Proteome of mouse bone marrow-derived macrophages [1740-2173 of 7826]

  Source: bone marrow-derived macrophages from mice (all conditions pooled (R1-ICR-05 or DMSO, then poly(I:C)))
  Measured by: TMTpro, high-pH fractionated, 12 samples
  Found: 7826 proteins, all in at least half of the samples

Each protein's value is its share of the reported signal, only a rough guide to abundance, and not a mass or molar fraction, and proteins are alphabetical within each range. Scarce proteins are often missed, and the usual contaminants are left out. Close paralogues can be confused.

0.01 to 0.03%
  Aak1 [Q3UHJ0]
  Aarsd1 [Q3THG9]
  Abca3 [Q8R420]
  Abcf3 [Q8K268]
  Acat2 [Q8CAY6]
  Acsf2 [Q8VCW8]
  Acsl3 [Q9CZW4]
  Adam10 [O35598]
  Adgre1 [Q61549]
  Adprh [P54923]
  Adrm1 [Q9JKV1]
  Ago2 [Q8CJG0]
  Agpat4 [Q8K4X7]
  Aimp2 [Q8R010]
  Akr1c13 [Q8VC28]
  Aldh1b1 [Q9CZS1]
  Aldh3a2 [P47740]
  Alg5 [Q9DB25]
  Ankle2 [Q6P1H6]
  Ano6 [Q6P9J9]
  Anp32e [P97822]
  Ap1m1 [P35585]
  Apobec3 [Q99J72]
  Arf6 [P62331]
  Arfgef1 [G3X9K3]
  Arglu1 [Q3UL36]
  Arhgap22 [Q8BL80]
  Arid1b [E9Q4N7]
  Arih1 [Q9Z1K5]
  Arl6ip1 [Q9JKW0]
  Arsb [P50429]
  Asap1 [Q9QWY8]
  Atl2 [Q6PA06]
  Atp5me [Q06185]
  Atp5mf [P56135]
  Atp7a [Q64430]
  Atxn2 [O70305]
  Baiap2 [Q8BKX1]
  Bax [Q07813]
  Baz1a [O88379]
  Bcap29 [Q61334]
  Bcas2 [Q9D287]
  Bcat2 [O35855]
  Bid [P70444]
  Bola2 [Q8BGS2]
  Bop1 [P97452]
  Brd4 [Q9ESU6]
  Brk1 [Q91VR8]
  Bub1b [Q9Z1S0]
  Bud31 [Q6PGH1]
  Bzw2 [Q91VK1]
  C3 [P01027]
  Camk1 [Q91YS8]
  Cbr3 [Q8K354]
  Cbx5 [Q61686]
  Ccdc124 [Q9D8X2]
  Ccdc6 [D3YZP9]
  Cd84 [Q18PI6]
  Cdk1 [P11440]
  Cdk2 [P97377]
  Cdv3 [Q4VAA2]
  Celf2 [Q9Z0H4]
  Cep250 [Q60952]
  Cfdp1 [O88271]
  Chaf1a [Q9QWF0]
  Chmp1a [Q921W0]
  Chmp2a [Q9DB34]
  Cit [P49025]
  Clec12a [Q504P2]
  Clic4 [Q9QYB1]
  Clptm1 [Q8VBZ3]
  Cnbp [P53996]
  Cog5 [Q8C0L8]
  Cog6 [Q8R3I3]
  Col12a1 [Q60847]
  Comt [O88587]
  Copg2 [Q9QXK3]
  Cops5 [O35864]
  Cox4i1 [P19783]
  Cpne1 [Q8C166]
  Cpsf2 [O35218]
  Cpsf6 [Q6NVF9]
  Creg1 [O88668]
  Creld2 [Q9CYA0]
  Crip1 [P63254]
  Crkl [P47941]
  Crlf3 [Q9Z2L7]
  Crot [Q9DC50]
  Cryl1 [Q99KP3]
  Csnk2a1 [Q60737]
  Csrp1 [P97315]
  Cstf3 [Q99LI7]
  Ctnna1 [P26231]
  Cwc22 [Q8C5N3]
  Cyc1 [Q9D0M3]
  Cyp20a1 [Q8BKE6]
  Cyth4 [Q80YW0]
  Dbt [P53395]
  Dck [P43346]
  Dctn3 [Q9Z0Y1]
  Dcun1d1 [Q9QZ73]
  Dcxr [Q91X52]
  Ddi2 [A2ADY9]
  Ddx39b [Q9Z1N5]
  Def6 [Q8C2K1]
  Dennd4b [Q3U1Y4]
  Dhcr24 [Q8VCH6]
  Dhx36 [Q8VHK9]
  Dip2b [Q3UH60]
  Dlat [Q8BMF4]
  Dnajc11 [Q5U458]
  Dnmt3a [O88508]
  Dok3 [Q9QZK7]
  Drg2 [Q9QXB9]
  Dtymk [P97930]
  Edc3 [Q8K2D3]
  Efr3a [Q8BG67]
  Eif2ak2 [Q03963]
  Eif2b5 [Q8CHW4]
  Eif3i [Q9QZD9]
  Eif4e [P63073]
  Ep300 [B2RWS6]
  Erc1 [Q99MI1]
  Erlin1 [Q91X78]
  Ewsr1 [Q61545]
  Exoc6 [Q8R313]
  Exoc6b [A6H5Z3]
  Fam50a [Q9WV03]
  Fam98b [Q80VD1]
  Fau [P62862]
  Fcer1g [P20491]
  Fes [P16879]
  Fgd3 [O88842]
  Fmr1 [P35922]
  Frmd8 [Q3UFK8]
  Fyco1 [Q8VDC1]
  G3bp2 [P97379]
  Gale [Q8R059]
  Galnt2 [Q6PB93]
  Gbp2 [Q9Z0E6]
  Gcc1 [Q9D4H2]
  Gfpt1 [P47856]
  Gfus [P23591]
  Glo1 [Q9CPU0]
  Glrx3 [Q9CQM9]
  Gmfg [Q9ERL7]
  Gnl1 [P36916]
  Gpkow [Q56A08]
  Gss [P51855]
  Gtf2f2 [Q8R0A0]
  H2ax [P27661]
  Hat1 [Q8BY71]
  Heatr5b [Q8C547]
  Hectd3 [Q3U487]
  Herc4 [Q6PAV2]
  Hibch [Q8QZS1]
  Hnrnpdl [Q9Z130]
  Hpcal1 [P62748]
  Hspa14 [Q99M31]
  Hspbp1 [Q99P31]
  Htatsf1 [Q8BGC0]
  Ifi35 [Q9D8C4]
  Ifit2 [Q64112]
  Igbp1 [Q61249]
  Igf2bp3 [Q9CPN8]
  Ints3 [Q7TPD0]
  Ipo4 [Q8VI75]
  Irf2bp2 [E9Q1P8]
  Itga5 [P11688]
  Ivd [Q9JHI5]
  Jmjd1c [Q69ZK6]
  Kdm3b [Q6ZPY7]
  Kif3b [Q61771]
  Klc4 [Q9DBS5]
  Lamp1 [P11438]
  Larp4 [Q8BWW4]
  Larp7 [Q05CL8]
  Las1l [A2BE28]
  Ldah [Q8BVA5]
  Lgals9 [O08573]
  Lman2 [Q9DBH5]
  Lpcat2 [Q8BYI6]
  Lpp [Q8BFW7]
  Lsm14a [Q8K2F8]
  Ly9 [Q01965]
  Lyar [Q08288]
  Lypla2 [Q9WTL7]
  M6pr [P24668]
  Madd [Q80U28]
  Man1a1 [P45700]
  Map2k4 [P47809]
  Mapk1 [P63085]
  Mapk14 [P47811]
  Mapkapk2 [P49138]
  Mcu [Q3UMR5]
  Mecr [Q9DCS3]
  Metap1 [Q8BP48]
  Micall2 [Q3TN34]
  Micu1 [Q8VCX5]
  Micu2 [Q8CD10]
  Mms19 [Q9D071]
  Mob2 [Q8VI63]
  Mocos [Q14CH1]
  Mphosph10 [Q810V0]
  Mrpl37 [Q921S7]
  Mtmr10 [Q7TPM9]
  Mtss1 [Q8R1S4]
  Mydgf [Q9CPT4]
  Myl12b [Q3THE2]
  Naca [P70670]
  Naip2 [Q9QUK4]
  Ncbp1 [Q3UYV9]
  Ncln [Q8VCM8]
  Ncor1 [Q60974]
  Ncor2 [Q9WU42]
  Ndufa7 [Q9Z1P6]
  Ndufa8 [Q9DCJ5]
  Ndufs2 [Q91WD5]
  Ndufs8 [Q8K3J1]
  Necap2 [Q9D1J1]
  Nelfb [Q8C4Y3]
  Nfatc2 [Q60591]
  Nfkb1 [P25799]
  Nfs1 [Q9Z1J3]
  Nipsnap2 [O55126]
  Nme1 [P15532]
  Nmral1 [Q8K2T1]
  Notch2 [O35516]
  Npl [Q9DCJ9]
  Nrp2 [O35375]
  Nsdhl [Q9R1J0]
  Nt5c3a [Q9D020]
  Nt5dc1 [Q8C5P5]
  Nudt9 [Q8BVU5]
  Numb [Q9QZS3]
  Nup188 [Q6ZQH8]
  Nvl [Q9DBY8]
  Oasl2 [Q9Z2F2]
  Odr4 [Q4PJX1]
  Oga [Q9EQQ9]
  Os9 [Q8K2C7]
  Osbpl11 [Q8CI95]
  Osbpl1a [Q91XL9]
  Oxr1 [Q4KMM3]
  Oxsr1 [Q6P9R2]
  P2rx7 [Q9Z1M0]
  P4ha2 [Q60716]
  Pafah1b2 [Q61206]
  Pafah1b3 [Q61205]
  Pak1ip1 [Q9DCE5]
  Parp12 [Q8BZ20]
  Parvg [Q9ERD8]
  Pbdc1 [Q9D0B6]
  Pbxip1 [Q3TVI8]
  Pc [Q05920]
  Pcbp2 [Q61990]
  Pcyox1 [Q9CQF9]
  Pdcd10 [Q8VE70]
  Pdcl3 [Q8BVF2]
  Pdhx [Q8BKZ9]
  Pebp1 [P70296]
  Pfdn2 [O70591]
  Pfdn5 [Q9WU28]
  Pfdn6 [Q03958]
  Pgm2l1 [Q8CAA7]
  Phf5a [P83870]
  Pi4k2a [Q2TBE6]
  Pigt [Q8BXQ2]
  Pik3cd [O35904]
  Pip4k2a [O70172]
  Pirb [P97484]
  Plekho1 [Q9JIY0]
  Plin2 [P43883]
  Plpbp [Q9Z2Y8]
  Plrg1 [Q922V4]
  Pnkp [Q9JLV6]
  Poldip3 [Q8BG81]
  Pon2 [Q62086]
  Ppa2 [Q91VM9]
  Ppip5k2 [Q6ZQB6]
  Ppp4r1 [Q8K2V1]
  Ppp6r3 [Q922D4]
  Prc1 [Q99K43]
  Preb [Q9WUQ2]
  Prim1 [P20664]
  Prkacb [P68181]
  Prkar2a [P12367]
  Prmt5 [Q8CIG8]
  Prpf31 [Q8CCF0]
  Psd4 [Q8BLR5]
  Psma5 [Q9Z2U1]
  Psmb1 [O09061]
  Psmb3 [Q9R1P1]
  Psmb4 [P99026]
  Ptcd3 [Q14C51]
  Ptpn12 [P35831]
  Ptprj [Q64455]
  Pus10 [Q9D3U0]
  Pxn [Q8VI36]
  Q91V76 Ester hydrolase C11orf54 homolog
  Rab10 [P61027]
  Rab21 [P35282]
  Rab2a [P53994]
  Rab35 [Q6PHN9]
  Rab3il1 [Q8VDV3]
  Rab8a [P55258]
  Rac1 [P63001]
  Rad21 [Q61550]
  Ralgapb [Q8BQZ4]
  Ranbp3 [Q9CT10]
  Rasal3 [Q8C2K5]
  Rassf4 [Q8CB96]
  Raver1 [Q9CW46]
  Rbl1 [Q64701]
  Rbm10 [Q99KG3]
  Rbm15 [Q0VBL3]
  Rbm17 [Q8JZX4]
  Rbm28 [Q8CGC6]
  Rbm3 [O89086]
  Rbm39 [Q8VH51]
  Rbm5 [Q91YE7]
  Rcsd1 [Q3UZA1]
  Rfc2 [Q9WUK4]
  Rgs14 [P97492]
  Rhbdf2 [Q80WQ6]
  Rheb [Q921J2]
  Rif1 [Q6PR54]
  Rp2 [Q9EPK2]
  Rpap3 [Q9D706]
  Rpl22 [P67984]
  Rpl38 [Q9JJI8]
  Rprd1b [Q9CSU0]
  Rps14 [P62264]
  Rps20 [P60867]
  Rps28 [P62858]
  Rps29 [P62274]
  Rps6ka1 [P18653]
  Rufy3 [Q9D394]
  S100a8 [P27005]
  Sap18 [O55128]
  Sarnp [Q9D1J3]
  Sbf1 [Q6ZPE2]
  Scly [Q9JLI6]
  Scrib [Q80U72]
  Scyl2 [Q8CFE4]
  Sec23a [Q01405]
  Sel1l [Q9Z2G6]
  Selenbp1 [P17563]
  Sema4d [O09126]
  Septin6 [Q9R1T4]
  Septin8 [Q8CHH9]
  Serpinb2 [P12388]
  Sf1 [Q64213]
  Sgta [Q8BJU0]
  Shmt1 [P50431]
  Slc12a7 [Q9WVL3]
  Slc25a10 [Q9QZD8]
  Slc27a4 [Q91VE0]
  Slfn9 [B1ARD6]
  Smarcc1 [P97496]
  Smcr8 [Q3UMB5]
  Snrpa [Q62189]
  Snrpb [P27048]
  Snx17 [Q8BVL3]
  Snx18 [Q91ZR2]
  Soat1 [Q61263]
  Spag7 [Q7TNE3]
  Spcs3 [Q6ZWQ7]
  Spg21 [Q9CQC8]
  Spr [Q64105]
  Sptlc1 [O35704]
  Sri [Q6P069]
  Srrm1 [Q52KI8]
  Srsf4 [Q8VE97]
  Srsf7 [Q8BL97]
  Ssr1 [Q9CY50]
  Stk38 [Q91VJ4]
  Stx12 [Q9ER00]
  Stxbp1 [O08599]
  Sun1 [Q9D666]
  Syap1 [Q9D5V6]
  Tacc3 [Q9JJ11]
  Tanc1 [Q0VGY8]
  Taok1 [Q5F2E8]
  Tbc1d1 [Q60949]
  Tbc1d2 [B1AVH7]
  Tbc1d5 [Q80XQ2]
  Tbca [P48428]
  Tbcb [Q9D1E6]
  Tbk1 [Q9WUN2]
  Tbxas1 [P36423]
  Tfam [P40630]
  Tfip11 [Q9ERA6]
  Tmpo [Q61033]
  Tor3a [Q9ER38]
  Tp53bp1 [P70399]
  Tra2b [P62996]
  Trafd1 [Q3UDK1]
  Trex1 [Q91XB0]
  Trim30a [P15533]
  Trmt1l [A2RSY6]
  Trmt2a [Q8BNV1]
  Tsfm [Q9CZR8]
  Ttc27 [Q8CD92]
  Tubb6 [Q922F4]
  Tubgcp3 [P58854]
  Tut7 [Q5BLK4]
  Txndc9 [Q9CQ79]
  Uba52 [P62984]
  Ube2o [Q6ZPJ3]
  Ubr5 [Q80TP3]
  Ubxn1 [Q922Y1]
  Uchl3 [Q9JKB1]
  Ufsp2 [Q99K23]
  Usp19 [Q3UJD6]
  Usp3 [Q91W36]
  Usp39 [Q3TIX9]
  Utp20 [Q5XG71]
  Vps16 [Q920Q4]
  Vps33b [P59016]
  Vps4b [P46467]
  Vps8 [Q0P5W1]
  Wdr26 [Q8C6G8]
  Wdr48 [Q8BH57]
  Xpot [Q9CRT8]
  Ylpm1 [Q9R0I7]
  Yy1 [Q00899]
  Zbp1 [Q9QY24]
  Zc3h13 [E9Q784]
  Zc3h18 [Q0P678]
  Zcchc8 [Q9CYA6]
  Zfr [O88532]
  Zmpste24 [Q80W54]
  Zpr1 [Q62384]